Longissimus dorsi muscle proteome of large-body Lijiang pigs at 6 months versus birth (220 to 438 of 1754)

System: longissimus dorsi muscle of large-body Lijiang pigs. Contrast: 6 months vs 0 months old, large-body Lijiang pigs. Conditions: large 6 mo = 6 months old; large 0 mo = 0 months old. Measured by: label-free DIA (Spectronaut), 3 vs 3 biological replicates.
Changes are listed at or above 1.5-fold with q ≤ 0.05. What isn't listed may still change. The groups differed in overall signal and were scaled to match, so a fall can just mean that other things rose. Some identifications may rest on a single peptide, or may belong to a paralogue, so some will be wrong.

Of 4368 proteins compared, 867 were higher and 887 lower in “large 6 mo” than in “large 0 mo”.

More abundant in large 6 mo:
GAMT, guanidinoacetate N-methyltransferase; 8.9-fold, 3/3 agree
AMPD3, adenosine monophosphate deaminase 3; 8.8-fold, 3/3 agree
ENSSSCP00000029736.3; 8.7-fold, 3/3 agree
ENSSSCP00000078713.1; 8.7-fold, 3/3 agree
SELENOW, selenoprotein W; 8.7-fold, 3/3 agree
BPGM, bisphosphoglycerate mutase; 8.6-fold, 3/3 agree
ENSSSCP00000074830.1; 8.6-fold, 3/3 agree
PRKAG3, protein kinase AMP-activated non-catalytic subunit gamma 3; 8.4-fold, 3/3 agree
RABGGTA, Geranylgeranyl transferase type-2 subunit alpha; 8.2-fold, 3/3 agree
MYH1, myosin heavy chain 1; 8.1-fold, 3/3 agree
CARNS1, carnosine synthase 1; 8.1-fold, 3/3 agree
ENSSSCP00000029922.3; 8-fold, 3/3 agree
ENSSSCP00000057814.3; 7.7-fold, 3/3 agree
TPM1, tropomyosin 1; 7.7-fold, 3/3 agree
LDHD, lactate dehydrogenase D; 7.7-fold, 3/3 agree
UBE2V1, ubiquitin conjugating enzyme E2 V1; 7.5-fold, 3/3 agree
MYOZ1, Myozenin-1; 7.4-fold, 3/3 agree
ENSSSCP00000074097.1; 7.4-fold, 3/3 agree
LRRC20, leucine rich repeat containing 20; 7.3-fold, 3/3 agree
ENSSSCP00000032358.2, dual specificity phosphatase 13; 7.3-fold, 3/3 agree
ENSSSCP00000051643.3; 7.2-fold, 3/3 agree
MYOM2, myomesin 2; 7.1-fold, 3/3 agree
ADSS1, adenylosuccinate synthase 1; 7.1-fold, 3/3 agree
ATP2A1, ATPase sarcoplasmic/endoplasmic reticulum Ca2+ transporting 1; 7.1-fold, 3/3 agree
ENSSSCP00000008758.6; 6.9-fold, 3/3 agree
PRR33, proline rich 33; 6.9-fold, 3/3 agree
ENSSSCP00000071951.2; 6.9-fold, 3/3 agree
NT5C1A, 5'-nucleotidase, cytosolic IA; 6.9-fold, 3/3 agree
ENSSSCP00000026195.4; 6.9-fold, 3/3 agree
ENSSSCP00000031402.2; 6.9-fold, 3/3 agree
OPTN, Optineurin; 6.8-fold, 3/3 agree
PGM2L1, phosphoglucomutase 2 like 1; 6.7-fold, 3/3 agree
MYL11, myosin light chain 11; 6.7-fold, 3/3 agree
ENSSSCP00000051586.3; 6.6-fold, 3/3 agree
MAPT, microtubule associated protein tau; 6.6-fold, 3/3 agree
APOF; 6.5-fold, 3/3 agree
ENSSSCP00000007308.3; 6.5-fold, 3/3 agree
TNNI2, troponin I2, fast skeletal type; 6.5-fold, 3/3 agree
TMOD4, tropomodulin 4; 6.3-fold, 3/3 agree
NFIL3, nuclear factor, interleukin 3 regulated; 6.2-fold, 3/3 agree
ASB4, ankyrin repeat and SOCS box containing 4; 6.1-fold, 3/3 agree
GBP1, guanylate binding protein 1; 6.1-fold, 3/3 agree
ATP6AP1, ATPase H+ transporting accessory protein 1; 6.1-fold, 2/2 agree
PLCH1, phospholipase C eta 1; 6-fold, 3/3 agree
MGST1, Microsomal glutathione S-transferase 1; 6-fold, 3/3 agree
ACYP2, acylphosphatase 2; 6-fold, 3/3 agree
ANKRD44, ankyrin repeat domain 44; 5.9-fold, 3/3 agree
FHOD1, formin homology 2 domain containing 1; 5.9-fold, 3/3 agree
CA14, carbonic anhydrase 14; 5.8-fold, 3/3 agree
ENSSSCP00000074600.1; 5.7-fold, 3/3 agree
RTF1, RTF1 homolog, Paf1/RNA polymerase II complex component; 5.6-fold, 2/2 agree
TRDN, triadin; 5.6-fold, 3/3 agree
TF, transferrin; 5.5-fold, 3/3 agree
AKR1C8, aldo-keto reductase family 1 member C8; 5.5-fold, 3/3 agree
NEB, nebulin; 5.5-fold, 3/3 agree
MAP2K6, mitogen-activated protein kinase kinase 6; 5.5-fold, 3/3 agree
ENSSSCP00000035393.2; 5.4-fold, 3/3 agree
ENSSSCP00000065907.1; 5.4-fold, 3/3 agree
ACTA1, Actin, alpha skeletal muscle; 5.3-fold, 3/3 agree
ENSSSCP00000078935.1; 5.3-fold, 3/3 agree
ENSSSCP00000058104.2; 5.3-fold, 3/3 agree
STK33, serine/threonine kinase 33; 5.3-fold, 3/3 agree
SMPDL3B, sphingomyelin phosphodiesterase acid like 3B; 5.2-fold, 3/3 agree
PHKA2, phosphorylase kinase regulatory subunit alpha 2; 5.2-fold, 3/3 agree
ENSSSCP00000021148.3; 5.2-fold, 3/3 agree
C3, complement C3; 5.2-fold, 3/3 agree
ENSSSCP00000052902.2, LIM domain binding 3; 5.2-fold, 3/3 agree
MYBPH, myosin binding protein H; 5.2-fold, 3/3 agree
RCC1L, RCC1 like; 5.1-fold, 2/2 agree
ENSSSCP00000071106.1; 5.1-fold, 3/3 agree
EML1, EMAP like 1; 5-fold, 3/3 agree
HSF4, heat shock transcription factor 4; 5-fold, 3/3 agree
AGL, amylo-alpha-1, 6-glucosidase, 4-alpha-glucanotransferase; 5-fold, 3/3 agree
USP6NL, USP6 N-terminal like; 5-fold, 3/3 agree
ABCF2, ATP binding cassette subfamily F member 2; 4.9-fold, 3/3 agree
ENSSSCP00000031940.3; 4.9-fold, 3/3 agree
MYL3, myosin light chain 3; 4.9-fold, 3/3 agree
NMD3, NMD3 ribosome export adaptor; 4.9-fold, 3/3 agree
ENSSSCP00000017116.5, myosin light chain 1; 4.9-fold, 3/3 agree
RYR1, ryanodine receptor 1; 4.9-fold, 3/3 agree
C8A, complement C8 alpha chain; 4.8-fold, 3/3 agree
EDF1, endothelial differentiation related factor 1; 4.8-fold, 3/3 agree
ENSSSCP00000079934.1; 4.8-fold, 3/3 agree
JCHAIN, joining chain of multimeric IgA and IgM; 4.8-fold, 3/3 agree
PTER, phosphotriesterase related; 4.7-fold, 3/3 agree
ENSSSCP00000067472.1, trans-2,3-enoyl-CoA reductase; 4.7-fold, 3/3 agree
CAMK2G, calcium/calmodulin dependent protein kinase II gamma; 4.7-fold, 3/3 agree
HOMER1, homer scaffold protein 1; 4.6-fold, 3/3 agree
PLPP7, phospholipid phosphatase 7 (inactive); 4.6-fold, 3/3 agree
CKMT2, creatine kinase, mitochondrial 2; 4.5-fold, 3/3 agree
PC, pyruvate carboxylase; 4.5-fold, 3/3 agree
FCRL6, Fc receptor like 6; 4.5-fold, 3/3 agree
LRRC2, leucine rich repeat containing 2; 4.4-fold, 3/3 agree
ENO1, enolase 1; 4.4-fold, 3/3 agree
LPCAT3, lysophosphatidylcholine acyltransferase 3; 4.4-fold, 3/3 agree
CAPZB, capping actin protein of muscle Z-line subunit beta; 4.4-fold, 3/3 agree
TNNC2, troponin C2, fast skeletal type; 4.4-fold, 3/3 agree
DAPK1, death associated protein kinase 1; 4.4-fold, 2/2 agree
MACROD1, mono-ADP ribosylhydrolase 1; 4.4-fold, 3/3 agree
ENSSSCP00000011047.5, LIM domain binding 3; 4.4-fold, 3/3 agree
ENSSSCP00000077678.1; 4.4-fold, 3/3 agree
MSH4, mutS homolog 4; 4.4-fold, 3/3 agree
MYOM1, myomesin 1; 4.3-fold, 3/3 agree
RTN2, reticulon 2; 4.3-fold, 3/3 agree
SH3BGR, SH3 domain binding glutamate rich protein; 4.3-fold, 3/3 agree
BTK, Bruton tyrosine kinase; 4.3-fold, 2/2 agree
ADSL, adenylosuccinate lyase; 4.3-fold, 3/3 agree
CYB5R1, cytochrome b5 reductase 1; 4.3-fold, 3/3 agree
COQ10A, coenzyme Q10A; 4.2-fold, 3/3 agree
HACD1, 3-hydroxyacyl-CoA dehydratase 1; 4.2-fold, 3/3 agree

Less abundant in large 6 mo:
ENSSSCP00000006060.5; 3.6-fold, 3/3 agree
ENSSSCP00000010300.5; 3.6-fold, 3/3 agree
ENSSSCP00000078835.1; 3.6-fold, 3/3 agree
CTDSP1, CTD small phosphatase 1; 3.6-fold, 3/3 agree
ENSSSCP00000070684.1, G protein subunit gamma 2; 3.5-fold, 3/3 agree
ATP1B4, Protein ATP1B4; 3.5-fold, 3/3 agree
NFYB, nuclear transcription factor Y subunit beta; 3.5-fold, 3/3 agree
PLXDC2, plexin domain containing 2; 3.5-fold, 3/3 agree
EWSR1, EWS RNA binding protein 1; 3.5-fold, 3/3 agree
VKORC1, vitamin K epoxide reductase complex subunit 1; 3.5-fold, 3/3 agree
SGCE, sarcoglycan epsilon; 3.4-fold, 2/2 agree
RACGAP1, Rac GTPase activating protein 1; 3.4-fold, 3/3 agree
LMNB2, lamin B2; 3.4-fold, 3/3 agree
DDX49, DEAD-box helicase 49; 3.4-fold, 2/2 agree
P4HA1, prolyl 4-hydroxylase subunit alpha 1; 3.4-fold, 3/3 agree
CD81, CD81 molecule; 3.3-fold, 3/3 agree
PDS5B, PDS5 cohesin associated factor B; 3.3-fold, 3/3 agree
NID2, nidogen 2; 3.3-fold, 3/3 agree
SEPTIN10, septin 10; 3.3-fold, 3/3 agree
TUBA1A, tubulin alpha 1a; 3.3-fold, 3/3 agree
ESAM, endothelial cell adhesion molecule; 3.3-fold, 3/3 agree
DAP, death associated protein; 3.3-fold, 3/3 agree
NASP, nuclear autoantigenic sperm protein; 3.3-fold, 3/3 agree
KCTD12, potassium channel tetramerization domain containing 12; 3.3-fold, 3/3 agree
GNG10, G protein subunit gamma 10; 3.3-fold, 3/3 agree
CRYM, crystallin mu; 3.2-fold, 3/3 agree
ENSSSCP00000072043.2; 3.2-fold, 3/3 agree
SRSF1, Serine/arginine-rich splicing factor 1; 3.2-fold, 3/3 agree
SIK3, SIK family kinase 3; 3.2-fold, 3/3 agree
COG3, component of oligomeric golgi complex 3; 3.2-fold, 3/3 agree
ENSSSCP00000078091.1; 3.2-fold, 3/3 agree
HMGB2, high mobility group box 2; 3.2-fold, 3/3 agree
SAE1, SUMO1 activating enzyme subunit 1; 3.2-fold, 3/3 agree
RHOB, ras homolog family member B; 3.2-fold, 3/3 agree
SAFB, scaffold attachment factor B; 3.2-fold, 3/3 agree
LAMB1, laminin subunit beta 1; 3.2-fold, 3/3 agree
SRSF7, serine and arginine rich splicing factor 7; 3.1-fold, 3/3 agree
SFPQ, splicing factor proline and glutamine rich; 3.1-fold, 3/3 agree
PLP2; 3.1-fold, 3/3 agree
NFIC, nuclear factor I C; 3.1-fold, 3/3 agree
BCCIP, BRCA2 and CDKN1A interacting protein; 3.1-fold, 3/3 agree
ENSSSCP00000011058.3; 3.1-fold, 3/3 agree
HP1BP3, heterochromatin protein 1 binding protein 3; 3.1-fold, 3/3 agree
ENSSSCP00000028107.3; 3-fold, 3/3 agree
MFAP2, microfibril associated protein 2; 3-fold, 3/3 agree
RBM8A, RNA binding motif protein 8A; 3-fold, 3/3 agree
SNRPG, small nuclear ribonucleoprotein polypeptide G; 3-fold, 3/3 agree
CTDP1, CTD phosphatase subunit 1; 3-fold, 2/2 agree
SPTAN1, spectrin alpha, non-erythrocytic 1; 3-fold, 3/3 agree
NONO, non-POU domain containing octamer binding; 3-fold, 3/3 agree
PRPH, peripherin; 3-fold, 3/3 agree
NFIB, nuclear factor I B; 3-fold, 3/3 agree
HNRNPU, heterogeneous nuclear ribonucleoprotein U; 3-fold, 3/3 agree
HNRNPA1, heteroous nuclear ribonucleoprotein A1; 3-fold, 3/3 agree
ITGA1, integrin subunit alpha 1; 3-fold, 3/3 agree
SELENOI, selenoprotein I; 3-fold, 3/3 agree
CSTF3, cleavage stimulation factor subunit 3; 3-fold, 3/3 agree
YWHAZ, tyrosine 3-monooxygenase/tryptophan 5-monooxygenase activation protein zeta; 3-fold, 3/3 agree
TRIM28, tripartite motif containing 28; 3-fold, 3/3 agree
DR1, down-regulator of transcription 1; 3-fold, 3/3 agree
MRPL12, mitochondrial ribosomal protein L12; 3-fold, 3/3 agree
ABRACL, ABRA C-terminal like; 3-fold, 3/3 agree
YWHAH, tyrosine 3-monooxygenase/tryptophan 5-monooxygenase activation protein eta; 3-fold, 3/3 agree
NCL, nucleolin; 3-fold, 3/3 agree
TNXB, tenascin XB; 3-fold, 3/3 agree
IRF2BPL, interferon regulatory factor 2 binding protein like; 3-fold, 2/2 agree
HNRNPUL1, heteroous nuclear ribonucleoprotein U like 1; 3-fold, 3/3 agree
RPL3, Large ribosomal subunit protein uL3; 3-fold, 3/3 agree
XRCC6, X-ray repair cross complementing 6; 3-fold, 3/3 agree
HSDL2, hydroxysteroid dehydrogenase like 2; 2.9-fold, 3/3 agree
FBLN5, fibulin 5; 2.9-fold, 3/3 agree
PABPC1, poly(A) binding protein cytoplasmic 1; 2.9-fold, 3/3 agree
ENSSSCP00000045834.1, laminin subunit alpha 2; 2.9-fold, 3/3 agree
ENSSSCP00000057380.1; 2.9-fold, 3/3 agree
EIF4A3, Eukaryotic initiation factor 4A-III; 2.9-fold, 3/3 agree
FKBP10, FKBP prolyl isomerase 10; 2.9-fold, 3/3 agree
ENSSSCP00000056721.2; 2.9-fold, 3/3 agree
DPYSL3, dihydropyrimidinase like 3; 2.9-fold, 3/3 agree
ENSSSCP00000010879.2; 2.9-fold, 3/3 agree
RASD1, ras related dexamethasone induced 1; 2.9-fold, 3/3 agree
PLD3, phospholipase D family member 3; 2.9-fold, 3/3 agree
ENSSSCP00000052683.2; 2.9-fold, 3/3 agree
TAF15, TATA-box binding protein associated factor 15; 2.9-fold, 3/3 agree
GYG2, glycogenin 2; 2.9-fold, 2/2 agree
ISYNA1, inositol-3-phosphate synthase 1; 2.9-fold, 3/3 agree
CPSF6, cleavage and polyadenylation specific factor 6; 2.9-fold, 3/3 agree
TOMM7, Mitochondrial import receptor subunit TOM7 homolog; 2.9-fold, 3/3 agree
ANP32B, acidic nuclear phosphoprotein 32 family member B; 2.8-fold, 3/3 agree
TAGLN3, transgelin 3; 2.8-fold, 2/2 agree
SF3A3, splicing factor 3a subunit 3; 2.8-fold, 3/3 agree
CAV1, caveolin 1; 2.8-fold, 3/3 agree
HNRNPK, heteroous nuclear ribonucleoprotein K; 2.8-fold, 3/3 agree
SLC25A42, solute carrier family 25 member 42; 2.8-fold, 3/3 agree
HNRNPH3, heteroous nuclear ribonucleoprotein H3; 2.8-fold, 3/3 agree
RAB34, Ras-related protein Rab-34; 2.8-fold, 3/3 agree
SEPTIN2, septin 2; 2.8-fold, 3/3 agree
SUB1, SUB1 regulator of transcription; 2.8-fold, 3/3 agree
HNRNPM, heteroous nuclear ribonucleoprotein M; 2.8-fold, 3/3 agree
TUBGCP3, tubulin gamma complex associated protein 3; 2.7-fold, 3/3 agree
SSR3, signal sequence receptor subunit 3; 2.7-fold, 3/3 agree
DPYSL4, dihydropyrimidinase like 4; 2.7-fold, 3/3 agree
ELAVL1, ELAV like RNA binding protein 1; 2.7-fold, 3/3 agree
ERH, ERH mRNA splicing and mitosis factor; 2.7-fold, 3/3 agree
NUMA1, nuclear mitotic apparatus protein 1; 2.7-fold, 3/3 agree
RASA1, RAS p21 protein activator 1; 2.7-fold, 3/3 agree
ZC3HC1, zinc finger C3HC-type containing 1; 2.7-fold, 3/3 agree
BCLAF1, BCL2 associated transcription factor 1; 2.7-fold, 3/3 agree
ILF3, interleukin enhancer binding factor 3; 2.7-fold, 3/3 agree
CREB1, cAMP responsive element binding protein 1; 2.7-fold, 3/3 agree